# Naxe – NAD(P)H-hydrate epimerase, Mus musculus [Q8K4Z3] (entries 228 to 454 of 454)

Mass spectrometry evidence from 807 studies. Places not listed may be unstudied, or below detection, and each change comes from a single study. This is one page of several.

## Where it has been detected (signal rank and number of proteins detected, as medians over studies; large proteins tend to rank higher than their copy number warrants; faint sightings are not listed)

* cultured hippocampal neurons — rank 1500 of 4400 (1 study)
* lens — rank 1300 of 3100 (2 studies, 1200 to 1300)
* Ba/F3 cells — rank 1600 of 4900 (3 studies, 1500 to 2300)
* CLU177 cells — rank 1500 of 4100 (1 study)
* lung neutrophils — rank 1400 of 3800 (1 study)
* alveolar type 2 cells — rank 1400 of 3700 (1 study)
* colon epithelial cells — rank 1600 of 4700 (5 studies, 1100 to 2700)
* B16 cells — rank 1800 of 5600 (1 study)
* NCU10K cells — rank 1400 of 3600 (1 study)
* hematopoietic stem cells — rank 1700 of 5100 (2 studies, 740 to 2600)
* naive CD4+ T cells — rank 1300 of 3100 (1 study)
* hematopoietic progenitor cells — rank 1900 of 6600 (1 study)
* small intestine — rank 1900 of 6000 (2 studies, 1000 to 2700)
* LSK hematopoietic stem and progenitor cells — rank 940 of 1500 (1 study)
* C2C12 cells — rank 1900 of 6100 (2 studies, 1400 to 2400)
* spinal cord neural stem cells — rank 1800 of 5400 (1 study)
* Purkinje cells — rank 1300 of 2600 (1 study)
* Neuro-2a cells — rank 1800 of 5200 (4 studies, 1200 to 2800)
* LLC cells — rank 1800 of 5500 (1 study)
* Paneth cells (Mus musculus with Salmonella enterica) — rank 1700 of 4600 (1 study)
* spleen B cells — rank 1900 of 5900 (2 studies, 1800 to 2000)
* gastruloids — rank 1800 of 5000 (1 study)
* neural stem cells — rank 1600 of 4000 (3 studies, 1400 to 1700)
* pulmonary artery smooth muscle cells — rank 1200 of 2200 (1 study)
* somites — rank 2200 of 7500 (1 study)
* anterior presomitic mesoderm — rank 2300 of 7500 (1 study)
* germinal vesicle oocytes — rank 1600 of 3800 (2 studies, 500 to 2700)
* colon enterocytes — rank 1000 of 1500 (1 study)
* Paneth cells — rank 1800 of 4600 (1 study)
* ileum — rank 2100 of 6100 (1 study)
* colon absorptive progenitor cells — rank 1100 of 1600 (1 study)
* lymph node fibroblastic reticular cells — rank 1400 of 2800 (1 study)
* T-cell blasts — rank 1700 of 4100 (1 study)
* hippocampal graft (Homo sapiens with Mus musculus) — rank 2400 of 7600 (1 study)
* osteoclasts — rank 1600 of 3400 (1 study)
* cytotoxic T cells — rank 2200 of 6600 (5 studies, 450 to 2700)
* pancreatic ductal adenocarcinoma xenograft (Homo sapiens with Mus musculus) — rank 1500 of 2800 (1 study)
* embryonic stem cells — rank 1900 of 4900 (22 studies, middle half 1600 to 2400)
* colon (Mus musculus with Citrobacter rodentium) — rank 1900 of 4700 (1 study)
* activated splenocytes — rank 2000 of 5000 (1 study)
* posterior presomitic mesoderm — rank 2500 of 7400 (1 study)
* bone marrow monocytes — rank 1800 of 4100 (1 study)
* bone marrow neutrophils — rank 1800 of 3700 (2 studies)
* spinal cord macrophages — rank 2600 of 8400 (1 study)
* E0771 cells — rank 2300 of 6000 (1 study)
* ML-1 cells — rank 2500 of 7000 (1 study)
* colon epithelium (Mus musculus with Citrobacter rodentium) — rank 2400 of 6300 (1 study)
* B16-F10 cells — rank 2600 of 7400 (1 study)
* bone marrow-derived macrophages (Mus musculus with Mycobacterium avium) — rank 1400 of 2100 (1 study)
* cortical neurons (Mus musculus with West Nile virus) — rank 2200 of 4800 (1 study)
* peritoneal exudate cells — rank 2200 of 4700 (1 study)
* mini-oocytes — rank 2400 of 6000 (1 study)
* liver sinusoidal endothelial cells — rank 2500 of 6500 (1 study)
* blood basophils — rank 2000 of 3700 (1 study)
* diaphragm — rank 2500 of 6100 (1 study)
* calvaria — rank 2200 of 4600 (1 study)
* intestinal crypts — rank 2100 of 4100 (1 study)
* retinal progenitor cells — rank 2300 of 4700 (1 study)
* bone marrow pro/pre-B cells — rank 2100 of 4200 (1 study)
* gastric epithelial cells — rank 2200 of 4400 (1 study)
* Pfa1 cells — rank 2200 of 4100 (1 study)
* iKras PDAC cells — rank 2400 of 5100 (1 study)
* synovial fluid cells — rank 2000 of 3100 (1 study)
* Th2 cells — rank 3000 of 7100 (1 study)
* bone marrow-derived dendritic cells — rank 2100 of 3200 (1 study)
* Th17 cells — rank 2500 of 4600 (2 studies, 1400 to 3500)
* neural progenitor cells — rank 2500 of 4600 (2 studies, 1300 to 3800)
* splenic red pulp macrophages — rank 3000 of 6400 (1 study)
* mesangial cells — rank 2200 of 3500 (1 study)
* MIN6 cells — rank 3400 of 8300 (1 study)
* glomerular endothelial cells — rank 2400 of 4000 (1 study)
* mammary xenograft tumor (Homo sapiens with Mus musculus) — rank 3500 of 8300 (1 study)
* immortalized macrophages — rank 2800 of 4900 (1 study)
* induced regulatory T cells — rank 2500 of 3800 (1 study)
* head — rank 3100 of 5800 (1 study)
* embryo head — rank 3500 of 7400 (1 study)
* podocytes — rank 3000 of 5500 (2 studies, 1900 to 4200)
* lymph node T cells — rank 3400 of 7000 (1 study)
* pancreatic cancer organoids — rank 3400 of 5100 (1 study)
* cortical astrocytes — rank 3900 of 6500 (1 study)
* NSC-34 cells — rank 4200 of 6300 (1 study)
* tenocytes — rank 4300 of 6200 (1 study)
* MH22a cells — rank 4300 of 6300 (1 study)
* N9 microglia — rank 4400 of 6300 (1 study)
* glomeruli — rank 6700 of 9700 (1 study)

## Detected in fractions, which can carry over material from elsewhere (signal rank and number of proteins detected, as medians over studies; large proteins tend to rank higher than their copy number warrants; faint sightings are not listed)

* brown adipocytes, mitochondria — rank 260 of 3200 (1 study)
* small intestinal epithelial cells, membranes — rank 390 of 6400 (1 study)
* gonadal white adipocytes, culture medium — rank 430 of 6900 (1 study)
* hepatic stellate cells, membranes — rank 380 of 3900 (1 study)
* hippocampus, cytosol — rank 570 of 7800 (1 study)
* mesothelial cells, membranes — rank 510 of 6000 (1 study)
* cortical cultures, culture medium (Mus musculus with Human alphaherpesvirus 1) — rank 380 of 2600 (1 study)
* cerebral cortex, cytosol — rank 710 of 8200 (1 study)
* brain, mitochondria — rank 400 of 2400 (3 studies, 320 to 560)
* embryonic fibroblasts, culture medium — rank 410 of 2300 (2 studies, 180 to 640)
* cortical cultures, culture medium — rank 440 of 2500 (1 study)
* kidney, mitochondria — rank 360 of 1600 (1 study)
* cancer-associated fibroblasts, culture medium — rank 540 of 3400 (1 study)
* bone marrow, membranes — rank 850 of 8500 (1 study)
* cortical neuron neurites, neurites — rank 620 of 4500 (1 study)
* hippocampus, P2 membrane fraction — rank 510 of 2900 (1 study)
* hepatic stellate cells, cytosol — rank 570 of 3100 (1 study)
* heart, mitochondria — rank 430 of 1700 (3 studies, 370 to 500)
* striatum, synaptosomes — rank 940 of 7800 (1 study)
* cortical neuron soma, soma — rank 830 of 5800 (1 study)
* hippocampus, synaptosomes — rank 770 of 4900 (4 studies, 710 to 1300)
* brain endothelial cells, culture medium — rank 510 of 2000 (1 study)
* astrocytes, culture medium — rank 700 of 3400 (1 study)
* liver, cytoplasm — rank 990 of 6600 (1 study)
* liver, mitochondria — rank 570 of 2200 (5 studies, 400 to 800)
* retina, membranes — rank 800 of 4200 (1 study)
* brown adipose tissue, mitochondria — rank 820 of 4300 (1 study)
* inferior colliculus, synaptosome-enriched P2 fraction — rank 870 of 4700 (1 study)
* cerebral cortex, synaptosomes — rank 1000 of 6400 (2 studies, 770 to 1300)
* brain and spinal cord, myelin — rank 850 of 4400 (1 study)
* bone marrow, cytoplasm — rank 1100 of 7300 (1 study)
* frontal cortex, synaptosomes — rank 750 of 3000 (1 study)
* primary hepatocytes, insoluble fraction — rank 640 of 2200 (1 study)
* liver, membranes — rank 810 of 3500 (1 study)
* primary hepatocytes, culture medium — rank 750 of 2900 (1 study)
* skeletal muscle, soluble fraction — rank 820 of 3100 (1 study)
* retina photoreceptor segments, photoreceptor segments — rank 830 of 3000 (1 study)
* mesothelial cells, cytosol — rank 990 of 4200 (1 study)
* 9091 pancreatic cancer cells, culture medium — rank 800 of 2700 (1 study)
* cerebral cortex, synaptoneurosomes — rank 1500 of 8600 (1 study)
* gastrocnemius muscle, soluble fraction — rank 1100 of 4300 (1 study)
* embryonic stem cells, nucleus — rank 1100 of 4200 (1 study)
* brain, synaptoneurosomes — rank 1100 of 4300 (1 study)
* embryonic fibroblasts, membranes — rank 1100 of 3700 (1 study)
* C2C12 cells, cytoplasm — rank 1600 of 6900 (1 study)
* small intestinal epithelial cells, cytosol — rank 1400 of 4900 (1 study)

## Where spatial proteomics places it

* mitochondrion — cortical neurons, primary neurons, E14TG2a cells, RAW264.7 cells

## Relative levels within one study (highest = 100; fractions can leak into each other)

* kidney 100, lung 64, spleen 9, thymus 8
* late 2-cell embryo 100, 4-cell embryo 91, morula 87, late 1-cell embryo 79, down to blastocyst 38
* heart 100, skeletal muscle 43, gonadal adipose tissue 39, lung 37, down to small intestine 8
* sciatic nerve 100, dorsal spinal cord 98, dorsal root ganglion 55, paw skin 39
* fractions of neural stem cells: cytosol 100, whole 56, nucleus 17
* fractions of 4T1 cells: motile vesicles 100, 2800 g pellet 19, blebbisomes 16, large extracellular vesicles 7, down to small extracellular vesicles 3

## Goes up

* trametinib plus nintedanib (3 days) vs untreated — secreted proteins in concentrated culture supernatant of mouse 9091 pancreatic cancer cells — 2.4× (n=3)
* trametinib plus nintedanib (7 days) vs untreated — secreted proteins in concentrated culture supernatant of mouse 9091 pancreatic cancer cells — 3× (n=3)
* 4 weeks vs 1 week of age — brain of C57BL/6J mice — 1.7× (n=9)
* 24 h starvation vs untreated — cultured Kras-driven mouse cancer cells (PMXS vector control line) — 1.3× (n=3)
* 50 nM rapamycin (40 h) vs DMSO in Ctu1 knockout cells — mouse EPP2 pancreatic cancer cells with doxycycline-induced Cas9 — 1.9× (n=5)
* 50 nM rapamycin (40 h) vs DMSO in Elp3 knockout cells — mouse EPP2 pancreatic cancer cells with doxycycline-induced Cas9 — 1.8× (n=5)
* Ssbp1 knockout vs control — ultrapure mitochondria isolated from hearts of 17-week-old mice — 1.5× (n=5)
* differentiated enterocyte-like state (Wnt inhibition with IWP-2) vs crypt-like state (Wnt stimulation with CHIR99021) — mini-gut organoids grown from mouse Lgr5+ intestinal stem cells in Matrigel — 1.7× (n=3)
* differentiated (Wnt inhibition, IWP-2) vs crypt-like (Wnt stimulation, CHIR99021) — mini-gut organoids grown in Matrigel from mouse Lgr5+ intestinal stem cells — 1.7× (n=3)
* 4 weeks vs 1 week of age — kidney of C57BL/6J mice — 1.7× (n=10)
* IMT vs vehicle, both on a high-fat diet — ultrapure mitochondria isolated from liver of adult male C57BL/6N mice on a high-fat diet — 1.5× (n=3)
* IgE, IL-4 and IL-33 vs untreated — cultured primary mouse mast cells — 2.2× (n=4)
* day 21 vs day 7 of osteogenic differentiation — matrix vesicles isolated from extracellular matrix of MC3T3-E1 mouse osteoblast cultures — 1.8× (n=3)
* tirapazamine-resistant subline (kept in 5 µM tirapazamine) vs parental line — mouse MH22a hepatoma cells — 1.3× (n=3)
* anoxia vs normoxia, both in stiff collagen matrix — NIH 3T3 mouse fibroblasts embedded in 3D collagen type I matrices — 1.9× (n=3)
* IFN-γ activation vs resting — phagosomes isolated from RAW264.7 mouse macrophages — quantified only in IFN-γ (n=3)
* 14-week-old vs 4-week-old females — sciatic nerve of C57BL/6J mice — 1.6× (n=3)
* 4 weeks vs 1 week of age — spleen of C57BL/6J mice — 1.5× (n=10)
* smooth muscle-specific LRP1 knockout vs wild type — superior mesenteric artery of 14-week-old mice — 1.7× (n=4)

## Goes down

* low-quality vs standard-quality feeder layer, medium at 6 h — conditioned medium of lethally irradiated mouse 3T3-J2 fibroblast feeder cells — 1.9× (n=3)
* LPS + IL-4 stimulation vs naive — primary B cells from mouse lymph nodes, activated in culture — 2.3× (n=3)
* activated vs naive — primary B cells from mouse lymph nodes — 1.9× (n=3)
* LPS and IL-4 (24 h) vs naive — CD19+ B cells sorted from lymph nodes of adult C57BL/6 mice — 1.9× (n=3)
* anti-CD40 + IL-4 (40 h) vs naive — B cells purified from lymph nodes of adult C57BL/6 mice — 2.1× (n=3)
* anti-IgM (40 h) vs naive — B cells purified from lymph nodes of adult C57BL/6 mice — 2× (n=3)
* anti-IgM + anti-CD40 (40 h) vs naive — B cells purified from lymph nodes of adult C57BL/6 mice — 2.6× (n=3)
* anti-IgM + anti-CD40 + IL-4 (40 h) vs naive — B cells purified from lymph nodes of adult C57BL/6 mice — 2.6× (n=3)
* anti-IgM + IL-4 (40 h) vs naive — B cells purified from lymph nodes of adult C57BL/6 mice — 2.3× (n=3)
* blastocyst vs full-grown oocyte — blastocysts from C57BL/6J female x PWK/PhJ male mice, cultured in vitro from 8-cell embryos vs full-grown oocytes of C57BL/6J female mice — 1.8× (n=2)
* Compound 27 Elovl1 inhibitor (7 days) vs vehicle — membrane fraction of bone marrow cells from INR leukemic mice co-cultured with bone marrow endothelial cells — 2× (n=3)
* cold (6 °C) for 7 days vs thermoneutrality (30 °C) — crude mitochondrial fraction from brown adipose tissue of adult mice — 1.7× (n=3)
* CD3/CD28 activation for 24 h vs non-stimulated, empty vector — primary CD4+ T cells from mice transduced with an empty vector — 1.7× (n=4)
* CD3/CD28 activation for 48 h vs non-stimulated, empty vector — primary CD4+ T cells from mice transduced with an empty vector — 2.3× (n=4)
* CD3/CD28 stimulation for 48 h vs not stimulated, Foxk1 knockout — CD8+ T cells from wild-type mice — 3.4× (n=4)
* wild-type C. rodentium-attached cells (6 dpi) vs uninfected — EpCAM+ colonic epithelial cells sorted from distal colon of C57BL/6 mice — 1.7× (n=3)
* CRM12 C. rodentium-attached cells (6 dpi) vs uninfected — EpCAM+ colonic epithelial cells sorted from distal colon of C57BL/6 mice — 1.5× (n=3)
* day 3 vs day 0 of reprogramming, wild-type — mouse embryonic fibroblasts and early iPSC colonies during reprogramming with Yamanaka factors — 1.7× (n=3)
* 48 h of epiblast-like cell induction vs untreated — mouse embryonic stem cells (E14TG2a) differentiated towards epiblast-like cells — 1.9× (n=4)
* 72 h of epiblast-like cell induction vs untreated — mouse embryonic stem cells (E14TG2a) differentiated towards epiblast-like cells — 1.8× (n=4)
* serum/LIF steady state vs 2iL ground state — mouse E14Tg2a embryonic stem cells — 2× (n=3)
* epiblast-like stem cells (72 h) vs 2iL ground state — mouse E14Tg2a embryonic stem cells — 1.6× (n=3)
* 2iL to serum/LIF for 3 days vs 2iL — mouse E14Tg2a embryonic stem cells — 1.6× (n=3)
* 2iL to serum/LIF for 7 days vs 2iL — mouse E14Tg2a embryonic stem cells — 1.6× (n=3)
* 4 weeks high-fat diet then 4 weeks chow vs 8 weeks regular chow — epididymal visceral white adipose tissue of mice — 2.3× (n=5)
* 48 h vs 0 h — mouse embryonic stem cell-derived gastruloids — 1.6× (n=3)
* 72 h vs 0 h — mouse embryonic stem cell-derived gastruloids — 1.9× (n=3)
* 96 h vs 0 h — mouse embryonic stem cell-derived gastruloids — 1.6× (n=3)
* LPS (6 h) vs untreated — immortalized mouse macrophages (wild type) — 1.9× (n=3)
* LPS (24 h) vs untreated — immortalized mouse macrophages (wild type) — 2× (n=3)
* LPS (24 h) vs untreated, in MARCKS knockout cells — immortalized mouse macrophages with CRISPR MARCKS knockout — 1.8× (n=3)
* wild-type Citrobacter rodentium infection vs uninfected — intestinal epithelial cells isolated from the colon of mice — 1.6× (n=2)
* unilateral ureteral obstruction vs sham operation — kidney of adult mice — 1.9× (n=5)
* CCl4 vs olive oil control — liver of male C57BL/6 mice — 1.4× (n=3)
* hepatocyte Tsc1 knockout with RagA GTP vs wild type — livers of adult female mice after 24 h fasting — 1.4× (n=4)
* osmotic stress (sucrose 450 mosm/L, 24 h) vs control medium, both mock transfected — mouse embryonic fibroblast (MEF) cells — 1.7× (n=5)
* osmotic stress (sucrose 450 mosm/L, 24 h) vs control medium, both Bpgm knockdown — mouse embryonic fibroblast (MEF) cells — 1.8× (n=5)
* 24 h activation with anti-CD3/CD28 vs resting, young mice — naive CD4+ T cells purified from spleens of mice — 2× (n=3)
* Mettl9 knockout vs wild type — neural stem cells differentiated in culture from mouse E14 embryonic stem cells — 1.5× (n=3)
* valinomycin vs vehicle — mouse NIH-3T3 fibroblasts — 3.3× (n=3)
* stiff vs soft collagen matrix, both in normoxia — NIH 3T3 mouse fibroblasts embedded in 3D collagen type I matrices — 1.7× (n=3)
* postnatal day 5 vs day 2 — oocytes isolated from mouse ovaries — 1.8× (n=6)
* Maea conditional knockout (Vav1-Cre) vs wild type — sorted blood reticulocytes of mice — 1.5× (n=2)
* Pkp2 conditional knockout vs control — right ventricle of mice — 1.4× (n=5)
* high-fat diet, L-NAME and chronic hypoxia vs standard chow diet — right ventricle of adult mice — 1.6× (n=4)
* activated (CD11a-positive) vs control (CD11a-negative) CD4+ T cells, in P2rx7 knockout mice — flow-sorted splenic CD4+ T cells from Plasmodium chabaudi-infected mice at day 6 of infection — 2.9× (n=3)

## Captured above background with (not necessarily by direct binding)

* Twinkle-K320E-APEX2 vs empty vector — APEX2 proximity-labelling streptavidin pull-downs from mouse C2C12 myoblasts — quantified only in K320E-APEX2 (n=3)
* CLOCK pull-down vs IgG control, ZT4 — chromatin immunoprecipitates from formaldehyde-crosslinked lung of C57BL/6N mice — 2.5× (n=3)

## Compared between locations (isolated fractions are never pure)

* MoVes vs small EVs — extracellular vesicles from mouse 4T1 breast cancer cells — 32× higher (n=3)
* MoVes vs large EVs — extracellular vesicles from mouse 4T1 breast cancer cells — 12× higher (n=3)
* pericentric heterochromatin vs whole nuclei, brain — Mus musculus brain — quantified only in brain nuclei (n=3)
* dorsal spinal cord vs dorsal root ganglia — Mus musculus — 1.8× higher (n=6)
* RFP-positive vs reporter-negative cells — FACS-sorted cells from mouse embryonic stem cell-derived gastruloids — 1.6× higher (n=3)
* heart vs skeletal muscle mitochondria, fed — Mus musculus mitochondria — 1.7× lower (n=5)
* kidney vs liver, ZT7 — Mus musculus nuclear extract — 2.4× higher (n=3)
* liver vs brain — Mus musculus — 1.3× higher (n=2)
* lung vs kidney — Mus musculus — 1.8× lower (n=3)
* lung vs liver, ZT7 — Mus musculus nuclear extract — 6.3× higher (n=3)
* nucleus vs whole cell input — mouse neural stem cells — 3.3× lower (n=4)
* nucleus vs cytosol — mouse neural stem cells — 6× lower (n=4)
* sorted mast cells vs total peritoneal exudate cells — Mus musculus — 1.9× higher (n=6)
* pDC vs cDC1 — Mus musculus — 1.6× lower (n=4)
* pDC vs cDC2 — Mus musculus — 4.2× higher (n=4)
* outer nuclear layer vs photoreceptor segments, in control mice — Mus musculus — 2.2× lower (n=6)
* TIS vs parental cell lysate — Mus musculus T-cell blasts — 1.8× lower (n=3)
* exosomes vs parental cell lysate — Mus musculus T-cell blasts — 3.3× lower (n=3)
* TIS vs parental cell lysate — Mus musculus T-cell blasts — 3.7× lower (n=3)
* exosomes vs parental cell lysate — Mus musculus T-cell blasts — 3× lower (n=3)

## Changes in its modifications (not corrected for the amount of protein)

* S43 phosphorylation (Q8K4Z3): pilocarpine-induced status epilepticus vs mock treatment, both 24 h after, diazepam given to both — hippocampus of adult male C57BL/6N mice — 1.5× higher (n=4)
* S43 phosphorylation (Q8K4Z3): long-acting glucagon analogue vs vehicle, chow diet — liver of mice — 1.8× higher (n=4)